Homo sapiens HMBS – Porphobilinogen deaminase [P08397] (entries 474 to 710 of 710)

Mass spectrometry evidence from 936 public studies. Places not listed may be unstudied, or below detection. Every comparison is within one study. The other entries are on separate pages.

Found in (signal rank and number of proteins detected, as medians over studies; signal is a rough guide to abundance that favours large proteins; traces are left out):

• iPSC-derived microglia; no. 3300 of 6700 (2 studies, 2600 to 4100)
• exocrine pancreas; no. 3100 of 5800 (2 studies, 2800 to 3400)
• endometrium; no. 2600 of 4000 (1 study)
• choroid plexus organoids; no. 3200 of 6300 (1 study)
• cerebral organoids; no. 3400 of 6800 (4 studies, 2600 to 4000)
• HMC3 cells; no. 3700 of 8100 (2 studies, 2000 to 5300)
• oral squamous cell carcinoma; no. 2800 of 4600 (1 study)
• medulloblastoma; no. 3600 of 7700 (2 studies)
• cholangiocytes; no. 3600 of 7500 (1 study)
• pancreatic tumor; no. 3800 of 8200 (2 studies, 3100 to 4400)
• kidney endothelial cells; no. 3800 of 8500 (1 study)
• NCI-H23 cells; no. 3200 of 6100 (2 studies, 2000 to 4400)
• iPSC-derived midbrain progenitor cells; no. 3400 of 6700 (1 study)
• bronchial epithelial cells (Homo sapiens with Severe acute respiratory syndrome-related coronavirus); no. 3100 of 5400 (1 study)
• iPSC-derived midbrain dopaminergic neurons; no. 3400 of 6800 (2 studies, 3300 to 3600)
• TEX cells; no. 3400 of 6800 (1 study)
• testis; no. 3200 of 5700 (1 study)
• granulosa cells; no. 3000 of 5200 (2 studies, 2400 to 3700)
• lung tumor; no. 3200 of 5700 (4 studies, 2200 to 3400)
• NCI-H660 cells; no. 4100 of 9500 (1 study)
• JJN-3 cells; no. 3900 of 8400 (1 study)
• transplanted colon organoids; no. 2900 of 4700 (1 study)
• KM12SM cells; no. 3500 of 6700 (1 study)
• lung endothelial cells; no. 3900 of 8500 (1 study)
• ARPE-19 cells; no. 3500 of 6600 (2 studies, 2700 to 4200)
• WaGa cells (Homo sapiens with Merkel cell polyomavirus); no. 2800 of 4200 (1 study)
• pancreas; no. 3400 of 6200 (3 studies, 1600 to 3800)
• liver sinusoidal endothelial cells; no. 3600 of 6800 (1 study)
• iPSC-derived cardiac cells; no. 3600 of 6800 (1 study)
• hippocampus; no. 3000 of 4800 (1 study)
• iPSC-derived astrocytes; no. 3600 of 6900 (2 studies, 2900 to 4300)
• SCaBER cells; no. 3200 of 5400 (1 study)
• carotid atherosclerotic plaque; no. 2900 of 4400 (1 study)
• KM12 cells; no. 3200 of 5500 (2 studies, 1900 to 4600)
• LX-2 cells; no. 3700 of 7300 (2 studies, 3200 to 4300)
• foreskin fibroblasts; no. 3700 of 7200 (1 study)
• bronchial epithelial cells (Homo sapiens with Severe acute respiratory syndrome coronavirus 2); no. 3200 of 5400 (1 study)
• left ventricle; no. 3500 of 6200 (3 studies, 2100 to 4000)
• KGN cells; no. 2800 of 4100 (3 studies, 2300 to 3000)
• LPS141 cells; no. 3600 of 6600 (1 study)
• heart; no. 2900 of 4200 (1 study)
• pleura; no. 3300 of 5500 (1 study)
• brain endothelial cells; no. 4100 of 8500 (1 study)
• kidney tubulointerstitium; no. 3700 of 6800 (1 study)
• dermal fibroblasts; no. 3500 of 5900 (3 studies, 2300 to 4200)
• aortic endothelial cells; no. 4200 of 8600 (1 study)
• prefrontal cortex; no. 4200 of 8500 (1 study)
• cultured adipocytes; no. 3600 of 6000 (1 study)
• brain organoids (Homo sapiens with Oropouche virus); no. 3300 of 5200 (1 study)
• jejunal mucosa; no. 3700 of 6400 (1 study)
• interventricular septum; no. 3400 of 5400 (1 study)
• DKFZ-BT40 cells; no. 3500 of 5600 (1 study)
• lung microvascular endothelial cells; no. 3200 of 4600 (1 study)
• brain; no. 3500 of 5700 (2 studies, 2800 to 4300)
• brain microvascular endothelial cells; no. 3400 of 5300 (3 studies, 2600 to 5100)
• intestinal organoid monolayers (Homo sapiens with microbial community); no. 3800 of 6300 (1 study)
• monocyte-derived macrophages; no. 3600 of 5700 (2 studies, 3400 to 3700)
• pancreatic stroma; no. 3500 of 5300 (1 study)
• cardiac organoids; no. 3400 of 5200 (2 studies, 2500 to 4400)
• AC16 cells; no. 3800 of 6500 (2 studies, 3700 to 4000)
• BE(2)-C cells; no. 4100 of 7400 (1 study)
• ML-2 cells; no. 3700 of 5800 (1 study)
• OVCAR-8 cells; no. 3900 of 6300 (2 studies, 3600 to 4100)
• endothelial colony forming cells; no. 4400 of 8300 (1 study)
• DAOY cells; no. 4100 of 7000 (1 study)
• jejunal enterocytes; no. 3800 of 6200 (1 study)
• esophagus; no. 3800 of 6000 (1 study)
• CD4+ CAR-T cells; no. 3500 of 5100 (1 study)
• DKFZ-BT66 cells; no. 3700 of 5700 (1 study)
• liver metastasis; no. 4200 of 7000 (1 study)
• cardiac endothelial cells; no. 4600 of 8400 (1 study)
• adrenal gland; no. 4000 of 6300 (1 study)
• KYSE-270 cells; no. 4600 of 8300 (1 study)
• RCC4 cells; no. 4000 of 6300 (1 study)
• valve interstitial cells; no. 4400 of 7600 (1 study)
• Flp-In T-REx 293 cells; no. 4700 of 8300 (1 study)
• pancreatic islets; no. 4300 of 6900 (1 study)
• liver endothelial cells; no. 4800 of 8400 (1 study)
• MFM223 and MDA-MB-231 cells; no. 4500 of 6900 (1 study)
• articular chondrocytes; no. 4600 of 7200 (1 study)
• white matter; no. 4600 of 6900 (1 study)
• blood outgrowth endothelial cells; no. 5100 of 8300 (1 study)
• EA.hy926 cells; no. 5300 of 7900 (2 studies, 4400 to 6300)

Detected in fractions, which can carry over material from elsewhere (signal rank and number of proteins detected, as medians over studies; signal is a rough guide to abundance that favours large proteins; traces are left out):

• MEG-01 cells, secretome; no. 220 of 2300 (1 study)
• blood, depleted of abundant proteins; no. 130 of 710 (1 study)
• U937 cells, culture medium; no. 290 of 2100 (1 study)
• K562 cells, NP-40-soluble fraction; no. 490 of 5400 (1 study)
• LS1034 cells, culture medium; no. 520 of 5700 (1 study)
• K562 cells, lysosomal insoluble fraction; no. 490 of 3600 (1 study)
• HEK293F cells, cytoplasm; no. 850 of 5700 (1 study)
• MCF7 cells, extracellular vesicles; no. 620 of 2600 (1 study)
• fibroblasts, cytosol; no. 1000 of 6100 (1 study)
• MDA-MB-231 cells, cytosol; no. 910 of 4200 (1 study)
• fibroblasts, cytosol (Homo sapiens with Murine respirovirus); no. 1100 of 5900 (1 study)
• LNCaP cells, extracellular vesicles; no. 890 of 3800 (1 study)
• HEK293T cells, microsomes; no. 1200 of 6400 (1 study)
• HEK293T cells, REEP5-positive ER membrane vesicles; no. 960 of 3700 (1 study)
• SW480 cells, culture medium; no. 1300 of 5100 (1 study)
• HEK293 cells, soluble fraction; no. 1100 of 4200 (1 study)
• pancreatic cancer cell lines, culture medium; no. 1200 of 4100 (1 study)
• naive pluripotent stem cells, chromatin; no. 1500 of 5600 (1 study)

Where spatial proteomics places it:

• cytosol; U2OS cells, NCI-H2009 cells, Flp-In 293 cells, HEK293 cells, SGBS adipocytes, SGBS preadipocytes, THP-1 cells, iPSC-CMs, CFBE41o- cells, A549 cells

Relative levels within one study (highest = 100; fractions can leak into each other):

• CAL-51 cells 100, T47D cells 91, MCF7 cells 81, SUM149PT cells 79, down to HCC1419 cells 44
• MDA-MB-231 cells 100, MDA-MB-468 cells 95, HCC1937 cells 81, HCC2157 cells 66, down to SUM185PE cells 58
• HT-29 cells 100, induced pluripotent stem cells 47, RKO cells 25
• HEL92.1.7 cells 100, SET-2 cells 58, OCI-AML3 cells 41, SKM-1 cells 35, down to ML-2 cells 8
• A375 cells 100, SK-MEL-1 cells 66, SK-MEL-3 cells 63, SH-4 cells 55, down to G-361 cells 34
• A3 cells 100, PEER cells 94, KARPAS-45 cells 94, TANOUE cells 89, down to SUP-B15 cells 40
• SU.86.86 cells 100, COR-L24 cells 97, TT cells 85, KYSE-270 cells 23
• MKN cells 100, NUGC cells 44, HFE cells 29
• HEK293T cells 100, Jurkat cells 69, SK-N-AS cells 54, CAL-33 cells 48
• HEK293T cells 100, HCT116 cells 80, RPE1 cells 79, U2OS cells 55
• PLC/PRF/5 cells 100, HuH-6 cells 66, HepG2 cells 65, HLF cells 52, down to SNU-387 cells 19
• K562 cells 100, Jurkat cells 21, MCF7 cells 17, NCI-H1975 cells 17, down to BLM cells 7
• MIA PaCa-2 cells 100, AsPC-1 cells 87, PANC-1 cells 86, HPAC cells 77, down to SW1990 cells 28
• PLC/PRF/5 cells 100, Huh-6 cells 66, HepG2 cells 65, HLF cells 52, down to SNU-387 cells 19
• reticulocytes 100, bone marrow reticulocytes 88, red blood cells 24
• fractions of neural stem cells: cytosol 100, whole 84, nucleus 24
• K562 cells 100, MOLM-16 cells 30, NOMO-1 cells 12

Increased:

• human 22Rv1 prostate cancer cells vs human RWPE-1 benign prostate epithelial cells | 22Rv1 prostate cancer cells vs benign RWPE-1 cells, both in MEM | 2.3-fold (n=3)
• primary B cells isolated from human peripheral blood and cultured | EBV infection (4 days) vs uninfected | 1.5-fold (n=3)
• primary B cells isolated from human peripheral blood and cultured | EBV infection (7 days) vs uninfected | 1.7-fold (n=3)
• primary B cells isolated from human peripheral blood and cultured | EBV infection (14 days) vs uninfected | 1.7-fold (n=3)
• primary B cells isolated from human peripheral blood and cultured | EBV infection (28 days) vs uninfected | 1.6-fold (n=3)
• large extracellular vesicles isolated from blood plasma of healthy adults | 7 days storage vs immediate processing, citrate tube | quantified only in Citrate 7 d (n=3)
• human Calu-3 cells | SARS-CoV-2 infection (24 h) vs mock | 1.5-fold (n=3)
• cerebrospinal fluid from human donors | 0.1% blood spike-in vs no blood | 9.5-fold (n=4)
• cerebrospinal fluid from human donors | 1% blood spike-in vs no blood | 69-fold (n=4)
• cerebrospinal fluid from human patients | subarachnoid hemorrhage vs control | 1.8-fold (n=4)
• FACS-sorted erythroid cells from in vitro differentiation of human CD34+ hematopoietic stem and progenitor cells | late basophilic stage vs proerythroblast/early basophilic stage | 2-fold (n=4)
• FACS-sorted erythroid cells from in vitro differentiation of human CD34+ hematopoietic stem and progenitor cells | polychromatophilic stage vs late basophilic stage | 2-fold (n=4)
• FACS-sorted erythroid cells from in vitro differentiation of human CD34+ hematopoietic stem and progenitor cells | orthochromatic stage vs polychromatophilic stage | 1.6-fold (n=4)
• human HCC827 lung adenocarcinoma cells | gefitinib-resistant HCC827/GR vs parental HCC827 | 1.9-fold (n=3)
• human HEK293 cells | MRPS31 knockout vs wild type | 2.5-fold (n=4)
• CD34-positive hematopoietic stem cells from mobilized peripheral blood of healthy donors, expanded in vitro | 14 days on 2D polystyrene vs day 0 | 2.1-fold (n=4)
• CD34-positive hematopoietic stem cells from mobilized peripheral blood of healthy donors, expanded in vitro | 14 days on 3D PDMS scaffolds vs day 0 | 1.8-fold (n=4)
• human hematopoietic stem cells cultured ex vivo | day 11 vs day 7 of culture | 4.3-fold (n=4)
• hepatic progenitor cells (day 9 of differentiation) derived from human embryonic stem cells | HNF4A DNA-binding domain deletion vs wild type, at day 9 | 1.8-fold (n=4)
• immature hepatocytes (day 16 of differentiation) derived from human embryonic stem cells | HNF4A DNA-binding domain deletion vs wild type, at day 16 | 1.6-fold (n=4)
• human induced pluripotent stem cells 201B7 vs human dermal fibroblasts HDF1388 in culture | iPSC 201B7 vs parental dermal fibroblasts | 2.2-fold (n=3)
• infrarenal abdominal aorta tissue from human adults | aneurysm tissue without thrombus vs control aorta | 6.6-fold (n=5)
• human K029A melanoma cells | chronic BRAF-inhibitor resistant vs parental, both DMSO-treated | 1.7-fold (n=3)
• human imatinib-resistant ImR K562 cells transduced with shRNA | LIN28A shRNA knockdown vs scrambled shRNA | 1.4-fold (n=3)
• human LNCaP prostate cancer cells vs human RWPE-1 benign prostate epithelial cells | LNCaP prostate cancer cells vs benign RWPE-1 cells, both in MEM | 3.5-fold (n=3)
• extracellular vesicles secreted by human MOLM-14 acute myeloid leukemia cells | 100 nM crenolanib vs DMSO control | 1.8-fold (n=3)
• extracellular vesicles secreted by human MOLM-14 acute myeloid leukemia cells | 10 nM crenolanib plus 50 nM HPI-1 vs DMSO control | 1.7-fold (n=3)
• human PaTu-8902 pancreatic cancer cells | 5 uM brequinar (7 days) vs DMSO | 1.6-fold (n=3)
• full-thickness skin biopsies from leg wounds of healthy older adults | 2 days after wounding vs 1 day after wounding | 1.3-fold (n=14)
• sonicate fluid from arthroplasty components removed at revision surgery from people | periprosthetic joint infection vs non-infectious arthroplasty failure | 1.8-fold (n=24)
• tissue-engineered human veins | reconditioning with whole blood vs decellularized | 4.1-fold (n=15)

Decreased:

• human 1BR3-hTERT immortalized fibroblasts | 6 Gy irradiation (48 h) vs untreated, in PBRM1 knockout cells | 1.3-fold (n=2)
• human ASC/TERT1 adipose-derived mesenchymal stem cells carrying an empty vector | osteogenic induction for 14 days vs growth medium (day 0), mock control cells | 1.5-fold (n=3)
• human ASC/TERT1 adipose-derived mesenchymal stem cells carrying a control shRNA vector | osteogenic induction for 14 days vs growth medium (day 0), control shRNA cells | 1.7-fold (n=3)
• chromatin fraction of human BLaER1 cells | 6 h after induction vs uninduced, both DMSO vehicle | quantified only in 0 h DMSO (n=3)
• primary human coronary artery endothelial cells cultured for 7 days | 1% O2 vs 20% O2 for 7 days | 1.8-fold (n=5)
• 10-week cortical organoids differentiated from human induced pluripotent stem cells vs human induced pluripotent stem cells (UCLiOO017-A-1 line) | cortical organoids (IDMA medium) vs undifferentiated iPSCs | 8.3-fold (n=3)
• 10-week cortical organoids differentiated from human induced pluripotent stem cells vs human induced pluripotent stem cells (UCLiOO017-A-1 line) | cortical organoids (BrainPhys medium) vs undifferentiated iPSCs | 7-fold (n=3)
• human neocortex-derived neuroepithelial stem cell cultures | 30 days of differentiation vs undifferentiated stem cells | 2.2-fold (n=3)
• human neocortex-derived neuroepithelial stem cell cultures | 60 days of differentiation vs undifferentiated stem cells | 3.4-fold (n=3)
• human neocortex-derived neuroepithelial stem cell cultures | 90 days of differentiation vs undifferentiated stem cells | 3-fold (n=3)
• human neocortex-derived neuroepithelial stem cell cultures | 120 days of differentiation vs undifferentiated stem cells | 2.1-fold (n=2)
• microdissected parenchymal regions of pancreas from pancreatic ductal adenocarcinoma patients | neoplastic parenchyma vs histologically healthy acinar parenchyma | 1.6-fold (n=9)
• human HEK293 cells grown on galactose medium | HA-tagged Orf9b expression vs mock, in TOM70 knockdown cells | quantified only in KD mock (n=4)
• human HEK293T cells | chronic heat stress 39 °C for 4 days vs 37 °C, wild type | 1.7-fold (n=3)
• human HEK293T cells | cPDS vs untreated | 1.5-fold (n=5)
• human HMC3 microglial cells | Torin2 (24 h) vs DMSO | 1.6-fold (n=3)
• human hTERT RPE-1 retinal pigment epithelial cells | ionizing radiation-induced senescence vs proliferating cells | 2-fold (n=4)
• induced hepatocytes differentiated from human iPSCs in culture vs human induced pluripotent stem cells | induced hepatocytes vs iPSCs, both control | 1.5-fold (n=5)
• human hiPSC-derived Ngn2-induced neurons vs human hiPSCs | Ngn2-induced neurons (18 days) vs hiPSCs | 6.3-fold (n=2)
• H9 human embryonic stem cells differentiating into induced neurons by NGN2 induction | day 6 vs day 0 of neuronal differentiation | 1.5-fold (n=2)
• H9 human embryonic stem cells differentiating into induced neurons by NGN2 induction | day 8 vs day 0 of neuronal differentiation | 1.7-fold (n=2)
• H9 human embryonic stem cells differentiating into induced neurons by NGN2 induction | day 10 vs day 0 of neuronal differentiation | 1.6-fold (n=2)
• H9 human embryonic stem cells differentiating into induced neurons by NGN2 induction | day 12 vs day 0 of neuronal differentiation | 1.8-fold (n=2)
• day-12 induced neurons derived from human H9 embryonic stem cells | ATG12 knockout vs wild type | 1.3-fold (n=3)
• human iPSC-derived NGN2-induced glial-free excitatory neurons (igNeurons) differentiated from iPSCs | 9 days of differentiation vs undifferentiated iPSCs | 3.3-fold (n=3)
• human iPSC-derived NGN2-induced glial-free excitatory neurons (igNeurons) differentiated from iPSCs | day 15 vs day 9 of differentiation | 2.5-fold (n=3)
• human iPSC-derived NGN2-induced glial-free excitatory neurons (igNeurons) differentiated from iPSCs | day 40 neurons vs undifferentiated iPSCs | 8.8-fold (n=3)
• human iPSC-derived cells carrying doxycycline-inducible NGN2, cultured feeder-free | day 14 of neuronal induction vs undifferentiated iPSCs | 2.1-fold (n=3)
• human induced pluripotent stem cells differentiated into keratinocytes in culture | day 17 of differentiation vs day 0 | 1.9-fold (n=5)
• human KOLF2.1J iPSCs differentiated into neurons in culture | day 7 of neuronal differentiation vs undifferentiated iPSCs | 2.4-fold (n=5)
• human KOLF2.1J iPSCs differentiated into neurons in culture | day 10 of neuronal differentiation vs undifferentiated iPSCs | 2.6-fold (n=5)
• human KOLF2.1J iPSCs differentiated into neurons in culture | day 14 of neuronal differentiation vs undifferentiated iPSCs | 3.2-fold (n=5)
• human KOLF2.1J iPSCs differentiated into neurons in culture | day 21 of neuronal differentiation vs undifferentiated iPSCs | 2.4-fold (n=5)
• human KOLF2.1J iPSCs differentiated into neurons in culture | day 28 of neuronal differentiation vs undifferentiated iPSCs | 3.1-fold (n=5)
• human NGN3-inducible iPSC-derived neurons (NGN3m line) differentiated in culture | day 5 vs day 0 of doxycycline-induced NGN3 differentiation | 3.1-fold (n=3)
• human NGN3-inducible iPSC-derived neurons (NGN3m line) differentiated in culture | day 5 vs day 3 of doxycycline-induced NGN3 differentiation | 3-fold (n=3)
• human Ff-I01 iPSCs differentiated into hepatocyte-like cells in 2D culture | day 7 of differentiation vs day 0 iPSCs | 1.8-fold (n=3)
• human Ff-I01 iPSCs differentiated into hepatocyte-like cells in 2D culture | day 9 of differentiation vs day 0 iPSCs | 2.1-fold (n=3)
• human Ff-I01 iPSCs differentiated into hepatocyte-like cells in 2D culture | day 11 of differentiation vs day 0 iPSCs | 3-fold (n=3)
• human Ff-I01 iPSCs differentiated into hepatocyte-like cells in 2D culture | day 13 of differentiation vs day 0 iPSCs | 3.5-fold (n=3); this study has 2 more such comparisons
• human jejunal enteroids derived from adult stem cells | basal-out suspension culture vs Matrigel culture, both in differentiation medium for 6 days | 2.7-fold (n=4)
• human jejunal enteroids derived from adult stem cells | apical-out suspension culture vs Matrigel culture, both in differentiation medium for 6 days | 2.8-fold (n=4)
• human K562 cells | 10-fold excess cysteine vs complete medium (24 h) | 1.5-fold (n=4)
• RNA-crosslinked protein interphase (OOPS) from human KU812 cells | RUNX1 depletion vs control | 2.2-fold (n=3)
• lung tissue of non-small cell lung cancer patients | lung tumor vs normal tumor-adjacent tissue | 1.7-fold (n=25)
• human MCF-7 breast cancer cells FACS-sorted from 3D spheroids | co-culture with neural progenitor cells vs spheroids alone | 1.4-fold (n=4)
• human MDA-MB-231 breast cancer cells | palbociclib (7 days) vs DMSO, in serum-containing medium | 1.6-fold (n=2)
• human MDA-MB-231 breast cancer cells | palbociclib (7 days) vs DMSO, serum-free medium for the last 24 h | 1.5-fold (n=3)
• human RD-ES Ewing sarcoma cells with doxycycline-inducible EWSR1-FLI1 shRNA | doxycycline-induced EWSR1-FLI1 knockdown vs untreated | 1.6-fold (n=3)
• human erythrocytes isolated from peripheral blood vs human circulating reticulocytes isolated from peripheral blood | erythrocytes vs circulating reticulocytes | 4.2-fold (n=4)
• human ReNcell neural stem cells differentiated into neurons | day 18 vs day 0 of neuronal induction, 3D culture | 1.5-fold (n=2)
• human RPE1 cells arrested in G1 with palbociclib | palbociclib 6 days vs 2 days | 1.4-fold (n=3)
• human SH-SY5Y neuroblastoma cells | differentiated vs undifferentiated, wild type | 1.7-fold (n=3)
• human SH-SY5Y neuroblastoma cells | retinoic acid in 10% FBS for 6 days vs undifferentiated | 1.6-fold (n=3)
• intact dorsal forebrain-enriched telencephalic organoids grown from human H9 embryonic stem cells | day 90 vs day 60 | 1.4-fold (n=3)
• PMA-differentiated human THP-1 macrophages vs human THP-1 cells | PMA-differentiated M0 macrophages vs undifferentiated THP-1 monocytes | 1.7-fold (n=3)

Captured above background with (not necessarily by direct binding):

• anti-FLAG pull-downs from human 293 cells transfected with FLAG-AK2 vs anti-FLAG pull-downs from human 293 cells transfected with empty vector | FLAG-AK2 pull-down vs empty vector pull-down, both SDA crosslinked in cells | 2.7-fold (n=3)
• RIME pull-downs from human 42D enzalutamide-resistant prostate cancer cells | ARNTL pull-down vs IgG, enzalutamide-resistant 42D cells | 2.8-fold (n=4)
• pull-downs with recombinant K57A-Rlig1 from lysates of human HEK293 Rlig1-knockout cells vs pull-downs with beads alone from lysates of human HEK293 Rlig1-knockout cells | K57A-Rlig1 pull-down vs bead control, menadione-treated cells | quantified only in K57A-Rlig1 (n=3)
• anti-GFP pull-downs from nuclear extracts of human K562 cells | GFP-LSD1 pull-down vs control pull-down | quantified only in GFP-LSD1 (n=3)
• RIME pull-downs from human LNCaP prostate cancer cells | ARNTL pull-down vs IgG, cells in FBS | 2.6-fold (n=4)

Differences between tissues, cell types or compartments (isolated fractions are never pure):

• Homo sapiens CD4+ T cells | nucleus vs cytosol, resting cells | 5.3-fold lower (n=3)
• Homo sapiens CD4+ T cells | membrane/organelle fraction vs cytosol, resting cells | 3.3-fold lower (n=3)
• conditioned medium of human DiFi colorectal cancer cells | supermeres vs extracellular vesicle pellet, 2D culture | quantified only in Supermere 2D (n=3)
• Homo sapiens | fibroblasts vs iPSCs | 1.6-fold lower (n=3)
• Homo sapiens | foreskin fibroblasts vs HS980 embryonic stem cells | 1.6-fold lower (n=3)
• Homo sapiens HEK293F cells | nuclear fraction vs cytoplasmic fraction | 5.1-fold lower (n=4)
• Homo sapiens | HepG2 cells vs PH5CH hepatocytes | 2.3-fold higher (n=3)
• Homo sapiens | HT-29 cells vs iPSCs | 2.1-fold higher (n=3)
• Homo sapiens | HUVECs vs iPSCs | 2.3-fold lower (n=3)
• Homo sapiens | hiPS cells vs HEK293 cells, both carrying inducible KRAB-dCas9 | 1.8-fold lower (n=3)
• human neural stem cells | nucleus vs whole cell input | 3.5-fold lower (n=4)
• human neural stem cells | nucleus vs cytosol | 4.2-fold lower (n=4)
• Homo sapiens | PC3 vs 22RV1 cells, both vehicle controls in full medium | 1.7-fold lower (n=2)
• Homo sapiens | red blood cells vs dermal interstitial fluid | 73-fold higher (n=5)
• Homo sapiens | RKO cells vs iPSCs | 1.9-fold lower (n=3)
• Homo sapiens | visceral vs subcutaneous adipose tissue | 1.9-fold lower (n=32)

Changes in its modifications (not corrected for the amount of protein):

• K128 acetylation (P08397): human HAP1 cells | HDAC3 knockout with catalytically inactive HDAC3 vs wild type | 1.7-fold lower (n=3)
• K157 acetylation (P08397): human HAP1 cells | HDAC3 knockout with catalytically inactive HDAC3 vs wild type | 1.8-fold lower (n=3)
• K74 acetylation (P08397): human HAP1 cells | MS-275 (3 µM, 6 h) vs untreated | 1.4-fold lower (n=3)
• K74 acetylation (P08397): human HAP1 cells | HDAC3 knockout with catalytically inactive HDAC3 vs wild type | 1.5-fold lower (n=3)
• S15 phosphorylation (P08397): human OVCAR5 ovarian cancer cells | cisplatin for 24 h vs untreated, V5 control cells | 2.2-fold higher (n=4)
• S15 phosphorylation (P08397): human OVCAR5 ovarian cancer cells | cisplatin for 24 h vs untreated, V5-CT45 cells | 1.8-fold higher (n=4)
• S15 phosphorylation (P08397): human pluripotent stem cells differentiating into cerebral organoids | 4 days vs 0 min of differentiation | 1.9-fold higher (n=4)
• S15 phosphorylation (P08397): human pluripotent stem cells differentiating into cerebral organoids | 8 days vs 0 min of differentiation | 1.9-fold higher (n=4)
• S2 phosphorylation (P08397): human pluripotent stem cells differentiating into cerebral organoids | 4 days vs 0 min of differentiation | 2-fold higher (n=4)
• S2 phosphorylation (P08397): human pluripotent stem cells differentiating into cerebral organoids | 8 days vs 0 min of differentiation | 2-fold higher (n=4)